# Sus scrofa Nicotinamide phosphoribosyltransferase (NAMPT) [Q52I78]

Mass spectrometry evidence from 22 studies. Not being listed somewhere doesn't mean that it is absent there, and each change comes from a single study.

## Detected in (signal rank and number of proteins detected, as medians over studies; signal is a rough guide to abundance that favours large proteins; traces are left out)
- left ventricle: #640 of 5000 (1 study)
- right ventricle: #690 of 5000 (1 study)
- pancreatic ductal organoids: #970 of 8300 (1 study)
- left atrium: #790 of 5200 (1 study)
- right atrium: #810 of 5200 (1 study)
- kidney: #760 of 3300 (1 study)
- IPEC-J2 cells: #640 of 2000 (1 study)
- longissimus dorsi muscle: #1100 of 5100 (1 study)
- endometrium: #1200 of 5100 (1 study)
- IPEC-J2 cells (Sus scrofa with Salmonella enterica): #860 of 2100 (1 study)
- skeletal muscle (thigh): #810 of 1700 (1 study)
- biceps femoris muscle: #630 of 910 (1 study)
- heart left ventricle: #1200 of 3500 (1 study)
- skeletal muscle (upper arm): #880 of 1600 (1 study)
- pituitary gland: #1800 of 6400 (1 study)
- anterior pituitary cells: #1800 of 6400 (1 study)
- peripheral blood mononuclear cells: #1300 of 2800 (1 study)
- stomach fundus: #1300 of 2400 (1 study)
- liver: #1700 of 3700 (2 studies, 1300 to 2100)
- lung: #2200 of 6100 (1 study)
- duodenum: #1700 of 3500 (1 study)
- distal colon: #1700 of 3200 (1 study)
- skeletal muscle: #1600 of 2600 (2 studies, 1300 to 1800)
- jejunum: #1800 of 3500 (1 study)
- muscle satellite cells: #1600 of 2700 (1 study)
- WSL cells: #1800 of 3300 (2 studies, 1600 to 2000)
- stomach pylorus: #1800 of 3000 (1 study)
- caudate nucleus: #2400 of 5100 (1 study)
- cerebral cortex: #2300 of 4600 (1 study)
- pancreas: #3300 of 6500 (2 studies, 2900 to 3700)

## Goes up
- longissimus dorsi muscle of large-body Lijiang pigs | 6 months vs 0 months old, large-body Lijiang pigs | 1.6x (n=3)
- longissimus dorsi muscle of small-body Lijiang pigs | 6 months vs 0 months old, small-body Lijiang pigs | 2.8x (n=3)